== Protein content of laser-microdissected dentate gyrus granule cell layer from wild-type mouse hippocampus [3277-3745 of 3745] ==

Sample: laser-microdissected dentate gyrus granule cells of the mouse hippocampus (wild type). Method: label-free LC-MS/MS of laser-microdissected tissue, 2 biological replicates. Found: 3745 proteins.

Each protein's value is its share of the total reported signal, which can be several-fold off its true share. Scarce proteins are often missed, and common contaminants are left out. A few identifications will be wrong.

symbol	accession	amount (ppm)	seen_in
Usp47	Q8BY87	17	2/2
Cdk14	O35495	17	1/2
Mad1l1	Q9WTX8	17	2/2
Ica1	P97411	17	2/2
Ttc3	O88196	17	2/2
Man2c1	Q91W89	17	2/2
Sipa1l3	G3X9J0	17	2/2
Gria3	Q9Z2W9	17	2/2
Gnpda1	O88958	17	1/2
Senp7	Q8BUH8	17	1/2
Cntfr	O88507	17	2/2
Cpm	Q80V42	17	1/2
Poglut1	Q8BYB9	17	2/2
Celsr2	Q9R0M0	17	1/2
Golph3	Q9CRA5	17	2/2
Pi4k2a	Q2TBE6	17	2/2
Lrrtm1	Q8K377	17	1/2
Rps6ka4	Q9Z2B9	17	1/2
Scfd2	Q8BTY8	17	1/2
Nr3c1	P06537	17	1/2
Vat1l	Q80TB8	17	2/2
Rasa3	Q60790	17	2/2
Abcb1a/Abcb1b	P21447	17	1/2
Mri1	Q9CQT1	17	1/2
Iqsec3	Q3TES0	16	2/2
Prkaa1	Q5EG47	16	1/2
Rexo2	Q9D8S4	16	1/2
Med23	Q80YQ2	16	2/2
Pgs1	Q8BHF7	16	2/2
Pigu	Q8K358	16	2/2
Rab9a	Q9R0M6	16	1/2
Shmt2	Q9CZN7	16	1/2
Cdc73	Q8JZM7	16	2/2
Ankh	Q9JHZ2	16	1/2
Ajm1	A2AJA9	16	2/2
Larp4b	Q6A0A2	16	1/2
Acsf3	Q3URE1	16	2/2
Commd1	Q8K4M5	16	1/2
Parva	Q9EPC1	16	1/2
Homer3	Q99JP6	16	2/2
Ccdc127	Q3TC33	16	1/2
Mrps35	Q8BJZ4	16	2/2
Nhsl2	B1AXH1	16	2/2
Prps2	Q9CS42	16	1/2
Jph4	Q80WT0	16	1/2
Cmtm5	Q9D6G9	16	2/2
Mcat	Q8R3F5	16	2/2
Nsdhl	Q9R1J0	16	2/2
Golga5	Q9QYE6	16	2/2
Rab23	P35288	16	1/2
Pdpr	Q7TSQ8	16	1/2
Edf1	Q9JMG1	16	2/2
Galnt16	Q9JJ61	16	2/2
Arl6	O88848	16	2/2
Tmx1	Q8VBT0	16	1/2
Svop	Q8BFT9	16	1/2
Spire1	Q52KF3	16	2/2
Gtf2a2/Ankrd11	Q80ZM7	16	1/2
Crebbp	P45481	16	2/2
Sbno1	Q689Z5	16	1/2
Arhgef17	Q80U35	16	1/2
Blvrb	Q923D2	16	1/2
Lamtor2	Q9JHS3	16	1/2
Commd10	Q8JZY2	16	2/2
Ppp4r4	Q8C0Y0	16	1/2
Prune2	Q52KR3	16	2/2
Ppp1r12b	Q8BG95	16	2/2
Kiaa1549	Q68FD9	16	1/2
Mast1	Q9R1L5	16	2/2
Fam177a1	Q8BR63	15	1/2
Ptprn	Q60673	15	2/2
Shank1	D3YZU1	15	2/2
Ethe1	Q9DCM0	15	2/2
Yjefn3	F6W8I0	15	2/2
Vti1a	O89116	15	1/2
Smarcc1	P97496	15	2/2
Ctsl	P06797	15	2/2
Zc3hc1	Q80YV2	15	2/2
Aspa	Q8R3P0	15	2/2
Aldh18a1	Q9Z110	15	1/2
Cd99l2	Q8BIF0	15	1/2
Dap3	Q9ER88	15	1/2
Atpaf1	Q811I0	15	2/2
Ndrg1	Q62433	15	2/2
Agap1	Q8BXK8	15	1/2
Gba1	P17439	15	1/2
Agrn	A2ASQ1	15	2/2
Ksr1	Q61097	15	2/2
Plch2	A2AP18	15	2/2
Nelfcd	Q922L6	15	1/2
Igsf21	Q7TNR6	15	1/2
Chd2	E9PZM4	15	2/2
Aqp4	P55088	15	1/2
Pdzd8	B9EJ80	15	1/2
Slc9a1	Q61165	15	2/2
Tmed8	Q3UHI4	15	1/2
Nt5c2	Q3V1L4	15	1/2
Capn1	O35350	15	1/2
Ptp4a1	Q63739	14	1/2
Hapln4	Q80WM4	14	1/2
Ggps1	Q9WTN0	14	1/2
Ppp1r10	Q80W00	14	1/2
Pygm	Q9WUB3	14	2/2
S100a16	Q9D708	14	2/2
Clcn4	Q61418	14	1/2
Dnajb12	Q9QYI4	14	2/2
Gclm	O09172	14	1/2
Ube2q1	Q7TSS2	14	1/2
Plxnb2	B2RXS4	14	1/2
Syt3	O35681	14	2/2
Adarb1	Q91ZS8	14	1/2
Arl6ip1	Q9JKW0	14	1/2
Nt5m	Q8VCE6	14	1/2
Ankrd13d	Q6PD24	14	2/2
Dis3l2	Q8CI75	14	1/2
Vps39	Q8R5L3	14	1/2
Hspbp1	Q99P31	14	2/2
Vps4b	P46467	14	1/2
Lig3	P97386	14	2/2
Serpini1	O35684	14	2/2
Gpcpd1	Q8C0L9	14	2/2
Akt1	P31750	14	2/2
Diaph3	Q9Z207	14	1/2
Cmbl	Q8R1G2	14	1/2
Ercc4	Q9QZD4	14	2/2
Ncstn	P57716	14	1/2
Hdac4	Q6NZM9	14	2/2
Camk1	Q91YS8	14	2/2
Sars2	Q9JJL8	14	1/2
Nectin1	Q9JKF6	14	2/2
Arhgap26	Q6ZQ82	14	2/2
Exosc6	Q8BTW3	14	1/2
Aplp2	Q06335	14	2/2
Smad3	Q8BUN5	13	1/2
Acp2	P24638	13	2/2
Ghitm	Q91VC9	13	2/2
Mlc1	Q8VHK5	13	1/2
Akap12	Q9WTQ5	13	2/2
Nid1	P10493	13	2/2
Slc4a7	Q8BTY2	13	1/2
Lgmn	O89017	13	1/2
Cpt2	P52825	13	1/2
Tagln2	Q9WVA4	13	1/2
Smpd4	Q6ZPR5	13	1/2
Mrpl49	Q9CQ40	13	1/2
Reps2	Q80XA6	13	2/2
Atg16l1	Q8C0J2	13	2/2
Ccdc91	Q9D8L5	13	2/2
Tmem160	Q9D938	13	2/2
Ankrd46	Q8BTZ5	13	1/2
Ctdp1	Q7TSG2	13	1/2
Ppig	A2AR02	13	1/2
Cog2	Q921L5	13	1/2
Sfswap	Q3USH5	13	2/2
Slc14a1	Q8VHL0	13	2/2
Cacna1b	O55017	13	2/2
Mrpl39	Q9JKF7	13	1/2
Zfand4	D3Z3C6	13	1/2
Plxna2	P70207	13	1/2
Otud6b	Q8K2H2	13	1/2
Kcnc1	P15388	13	1/2
Myo1d	Q5SYD0	13	2/2
Gng13	Q9JMF3	13	1/2
Cfap418	Q3UJP5	13	1/2
Ppp2r2c	Q8BG02	13	1/2
Plin3	Q9DBG5	13	2/2
Metap1	Q8BP48	13	1/2
Cdk18	Q04899	13	1/2
Chmp6	P0C0A3	12	1/2
Hccs	P53702	12	2/2
Mecr	Q9DCS3	12	1/2
Tln1	P26039	12	2/2
Stat1	P42225	12	1/2
Trir	Q9D735	12	1/2
Clpb	Q60649	12	1/2
Pbdc1	Q9D0B6	12	1/2
Slc44a2	Q8BY89	12	2/2
Ehbp1	Q69ZW3	12	2/2
Ncbp3	Q8BZR9	12	1/2
Phip	Q8VDD9	12	1/2
Lpcat4	Q6NVG1	12	1/2
Vps13a	Q5H8C4	12	2/2
Ythdf2	Q91YT7	12	1/2
Chmp3	Q9CQ10	12	1/2
Fhl1	P97447	12	1/2
Nelfe	P19426	12	2/2
Dido1	Q8C9B9	12	2/2
Pdp1	Q3UV70	12	2/2
Coq5	Q9CXI0	12	1/2
Asap1	Q9QWY8	12	2/2
Scrg1	O88745	12	1/2
Dnmt1	P13864	12	2/2
Spock2	Q9ER58	12	2/2
Arsa	P50428	12	1/2
Ypel5	P62700	12	2/2
Ubap2	Q91VX2	12	2/2
Nrip2	Q9JHR9	12	1/2
Exosc10	P56960	12	2/2
Paat	Q9D2Q3	12	1/2
Cnot11	Q9CWN7	12	1/2
Uckl1	Q91YL3	12	1/2
Ipo11	Q8K2V6	12	1/2
Fnta	Q61239	12	1/2
Gal3st3	P61315	11	1/2
Pnkp	Q9JLV6	11	1/2
Sorbs2	Q3UTJ2	11	2/2
Clic1	Q9Z1Q5	11	1/2
Urm1	Q9D2P4	11	1/2
Scn1a	A2APX8	11	1/2
Fam171a2	A2A699	11	1/2
Ralb	Q9JIW9	11	2/2
Serinc1	Q9QZI8	11	2/2
Pmpcb	Q9CXT8	11	1/2
Neo1	P97798	11	2/2
Carmil1	Q6EDY6	11	1/2
Mrps9	Q9D7N3	11	1/2
Nup188	Q6ZQH8	11	1/2
Tesc	Q9JKL5	11	1/2
Spryd7	Q3TFQ1	11	1/2
Ttr	P07309	11	2/2
Rundc3a	O08576	11	1/2
Rcan1	Q9JHG6	11	1/2
Gprc5b	Q923Z0	11	1/2
Rab33b	O35963	11	1/2
Pcsk2	P21661	11	1/2
Isy1	Q69ZQ2	11	1/2
Nwd2	Q6P5U7	11	2/2
Sec31b	Q3TZ89	11	1/2
Gtpbp4	Q99ME9	11	1/2
Mrpl38	Q8K2M0	11	2/2
Dctn6	Q9WUB4	11	1/2
Sec63	Q8VHE0	11	1/2
Xab2	Q9DCD2	11	1/2
Hint3	Q9CPS6	11	1/2
Ttc9	Q3V038	11	1/2
Znf532	Q6NXK2	11	1/2
Fntb	Q8K2I1	11	1/2
Cacna1a	P97445	10	1/2
Cnr1	P47746	10	1/2
Adss1	P28650	10	2/2
Mtss2	Q6P9S0	10	1/2
Lars2	Q8VDC0	10	1/2
Aldh3b1	Q80VQ0	10	1/2
Ccdc92	Q8VDN4	10	1/2
Enc1	O35709	10	1/2
Atp1a4	Q9WV27	10	1/2
Hsd17b8	P50171	10	2/2
Ccs	Q9WU84	10	1/2
Baiap3	Q80TT2	10	1/2
Cd34	Q64314	10	2/2
Kcnd3	Q9Z0V1	10	1/2
Apip	Q9WVQ5	10	1/2
Gnai3	Q9DC51	10	1/2
Ufl1	Q8CCJ3	10	1/2
Palmd	Q9JHU2	10	1/2
Mapk9	Q9WTU6	9.9	1/2
Trappc1	Q5NCF2	9.9	1/2
Kyat3	Q71RI9	9.8	1/2
Carmil2	Q3V3V9	9.8	1/2
Faim	Q9WUD8	9.8	1/2
Sccpdh	Q8R127	9.8	1/2
Tsc1	Q9EP53	9.8	1/2
Rab2b	P59279	9.7	1/2
Commd8	Q9CZG3	9.7	1/2
Nudcd2	Q9CQ48	9.7	1/2
Smarcd3	Q6P9Z1	9.7	1/2
Hs2st1	Q8R3H7	9.7	1/2
Strip1	Q8C079	9.6	1/2
Nudt5	Q9JKX6	9.6	1/2
Xrn1	P97789	9.6	1/2
Msh2	P43247	9.6	1/2
Lmbrd2	Q8C561	9.6	2/2
Stn1	Q8K2X3	9.6	1/2
Vps35l	Q8BWQ6	9.5	1/2
Inpp5a	Q7TNC9	9.5	1/2
Fhip1b	Q3U2I3	9.5	1/2
Grik2	P39087	9.4	1/2
Heatr5b	Q8C547	9.4	1/2
Ndufaf1	Q9CWX2	9.4	1/2
Ptpn9	O35239	9.3	2/2
Ube2j1	Q9JJZ4	9.3	1/2
Vcam1	P29533	9.2	1/2
Itgav	P43406	9.2	1/2
Spcs2	Q9CYN2	9.2	1/2
Tspyl4	Q8VD63	9.2	1/2
Cacng3	Q9JJV5	9.2	1/2
Ipcef1	Q5DU31	9.2	1/2
Ranbp10	Q6VN19	9.1	2/2
Ttyh3	Q6P5F7	9.1	1/2
Tinagl1	Q99JR5	9.1	2/2
Clcn6	O35454	9	1/2
Rnf126	Q91YL2	9	1/2
Cnbp	P53996	9	1/2
Col1a1	P11087	9	2/2
Slc7a8	Q9QXW9	8.9	1/2
Cwf19l1	Q8CI33	8.9	1/2
Mepce	Q8K3A9	8.9	1/2
Shmt1	P50431	8.9	1/2
Sqstm1	Q64337	8.8	1/2
Lrba	Q9ESE1	8.8	1/2
Fkbp15	Q6P9Q6	8.8	1/2
Selenoo	Q9DBC0	8.8	1/2
Trappc11	B2RXC1	8.8	1/2
Rcor3/Rcor1	Q6PGA0	8.7	1/2
Gprasp1	Q5U4C1	8.7	1/2
Pcp4l1	Q6W8Q3	8.6	1/2
Fam91a1	Q3UVG3	8.6	1/2
Myh11	O08638	8.6	1/2
Rp2	Q9EPK2	8.5	1/2
Zhx2	Q8C0C0	8.5	1/2
Hivep2	Q3UHF7	8.5	1/2
Zc3h13	E9Q784	8.5	2/2
Mlst8	Q9DCJ1	8.5	1/2
Plcd1	Q8R3B1	8.5	1/2
P33monox	Q9DBN4	8.4	1/2
Gmpr2	Q99L27	8.4	1/2
Tjp2	Q9Z0U1	8.4	2/2
Grk6	O70293	8.4	1/2
Saal1	Q9D2C2	8.4	1/2
Ranbp9	P69566	8.4	1/2
Epb41	P48193	8.4	1/2
Ctif	Q6PEE2	8.4	1/2
Actr10	Q9QZB7	8.3	1/2
Eif2b4	Q61749	8.3	1/2
Efl1	Q8C0D5	8.3	1/2
Paxbp1	P58501	8.3	1/2
Dhdh	Q9DBB8	8.3	1/2
Rrs1	Q9CYH6	8.3	1/2
Nrbp2	Q91V36	8.3	1/2
Endog	O08600	8.3	1/2
Tpmt	O55060	8.3	2/2
Cplx3	Q8R1B5	8.2	1/2
Setd1a	E9PYH6	8.2	1/2
Npl	Q9DCJ9	8.2	1/2
Birc6	O88738	8.2	1/2
Klhl22	Q99JN2	8.2	1/2
Tmed5	Q9CXE7	8.1	1/2
Commd5	Q8R395	8.1	1/2
Lmtk3	Q5XJV6	8.1	1/2
Akap10	O88845	8.1	1/2
Stau1	Q9Z108	8.1	1/2
Dip2a	Q8BWT5	8	1/2
Mrps26	Q80ZS3	8	1/2
Tsc2	Q61037	8	1/2
Hemk2	Q6SKR2	7.9	1/2
Flii	Q9JJ28	7.9	1/2
Ostf1	Q62422	7.8	1/2
Lgals1	P16045	7.8	1/2
Vkorc1l1	Q6TEK5	7.8	1/2
Nanp	Q9CPT3	7.7	1/2
Smdt1	Q9DB10	7.7	1/2
C1qb	P14106	7.6	1/2
Srsf9	Q9D0B0	7.6	1/2
Slc6a9	P28571	7.6	1/2
Slc44a1	Q6X893	7.5	2/2
Dpp8	Q80YA7	7.5	1/2
Rit2	P70425	7.5	1/2
Pbx1	P41778	7.4	1/2
Mtmr12	Q80TA6	7.4	1/2
Adam10	O35598	7.4	1/2
Cd82	P40237	7.4	1/2
Smarcal1	Q8BJL0	7.4	1/2
Arpin	Q9D0A3	7.4	1/2
Herc4	Q6PAV2	7.4	1/2
Flna	Q8BTM8	7.4	1/2
Ctps2	P70303	7.3	1/2
Polb	Q8K409	7.3	1/2
Scyl1	Q9EQC5	7.3	1/2
Numb	Q9QZS3	7.3	1/2
Syt12	Q920N7	7.3	1/2
Pdcl	Q9DBX2	7.3	2/2
Scrib	Q80U72	7.3	1/2
Sipa1l2	Q80TE4	7.2	1/2
Ocrl	Q6NVF0	7.2	1/2
Ttpal	Q9D3D0	7.2	1/2
Adcy5	P84309	7.1	1/2
Limch1	Q3UH68	7.1	1/2
Wdr91	Q7TMQ7	7.1	1/2
Dlgap2	Q8BJ42	7.1	2/2
Rab15	Q8K386	7.1	1/2
Emc10	Q3TAS6	7	2/2
Ints4	Q8CIM8	7	1/2
Gpt2	Q8BGT5	7	1/2
Syvn1	Q9DBY1	7	1/2
Stambp	Q9CQ26	7	1/2
Sdr39u1	Q5M8N4	6.9	1/2
Q8K207	Q8K207	6.9	1/2
Apoa4	P06728	6.7	1/2
Cbs	Q91WT9	6.7	1/2
Man1a2	P39098	6.7	1/2
Maco1	Q7TQE6	6.7	1/2
Ppip5k1	A2ARP1	6.7	1/2
Rftn2	Q8CHX7	6.6	1/2
Gnb4	P29387	6.6	1/2
Srpra	Q9DBG7	6.6	1/2
Tcf25	Q8R3L2	6.5	1/2
Aida	Q8C4Q6	6.5	1/2
Rdh11	Q9QYF1	6.5	1/2
Wfs1	P56695	6.4	2/2
Prrt3	Q6PE13	6.4	1/2
Otud7b	B2RUR8	6.3	1/2
Qtrt2	B8ZXI1	6.3	1/2
Slc12a2	P55012	6.2	2/2
Osbpl10	S4R1M9	6.2	1/2
Slc25a10	Q9QZD8	6.2	1/2
Nell2	Q61220	6.2	1/2
Cdk17	Q8K0D0	6.1	1/2
Mocs2	Q9Z224	6.1	1/2
Gsdme	Q9Z2D3	6.1	1/2
Avl9	Q80U56	6.1	1/2
Serpinb1a	Q9D154	6.1	2/2
Mark3	Q03141	6.1	1/2
Htra2	Q9JIY5	6	1/2
Ralbp1	Q62172	6	1/2
Fam131b	Q3TY60	6	1/2
Esyt1	Q3U7R1	6	1/2
Reep1	Q8BGH4	6	1/2
Clec2l	P0C7M9	5.9	1/2
Bod1	Q5SQY2	5.8	1/2
Apba2	P98084	5.7	1/2
Tuba8	Q9JJZ2	5.6	1/2
Eef1akmt1	Q9CY45	5.6	1/2
Slc9a7	Q8BLV3	5.6	1/2
Mug1	P28665	5.6	1/2
Cpne2	P59108	5.6	1/2
Smcr8	Q3UMB5	5.6	1/2
Hsd17b7	O88736	5.6	1/2
Cert1	Q9EQG9	5.5	1/2
Nkiras1	Q8CEC5	5.5	1/2
Tnrc6b	Q8BKI2	5.4	1/2
Lyplal1	Q3UFF7	5.4	1/2
R3hdm2	Q80TM6	5.4	1/2
Coro2a	Q8C0P5	5.3	1/2
Gcc1	Q9D4H2	5.2	1/2
Dars2	Q8BIP0	5.2	1/2
Vps8	Q0P5W1	5.2	1/2
Pes1	Q9EQ61	5.2	1/2
Abca2	P41234	5.1	1/2
Adgrb2	Q8CGM1	5.1	1/2
Amt	Q8CFA2	5.1	1/2
Cntn2	Q61330	5.1	2/2
Arhgef18	Q6P9R4	5.1	1/2
Zc2hc1a	Q8BJH1	4.8	1/2
Ttc38	A3KMP2	4.8	1/2
Adgrb3	Q80ZF8	4.8	1/2
Dhx8	A2A4P0	4.8	1/2
Nherf2	Q9JHL1	4.7	1/2
Arf2	Q8BSL7	4.5	1/2
Nr2f2	P43135	4.5	1/2
Llgl1	Q80Y17	4.4	2/2
Stx4	P70452	4.3	1/2
Cadps2	Q8BYR5	4.3	1/2
Wnk1	P83741	4.3	1/2
Zhx1	P70121	4.2	1/2
Toe1	Q9D2E2	4.2	1/2
Gpsm1	Q6IR34	4.1	1/2
Enpp6	Q8BGN3	4.1	2/2
Cbarp	Q66L44	4	1/2
Supv3l1	Q80YD1	3.9	1/2
Myt1l	P97500	3.9	1/2
Wwox	Q91WL8	3.8	1/2
Hcn2	O88703	3.8	1/2
Dkk3	Q9QUN9	3.8	1/2
Rlbp1	Q9Z275	3.7	1/2
Homer2	Q9QWW1	3.6	1/2
Btbd17	Q9DB72	3.6	1/2
Slc20a2	Q80UP8	3.1	1/2
Lage3	Q9CR70	2.4	1/2
Fga	E9PV24	1.9	1/2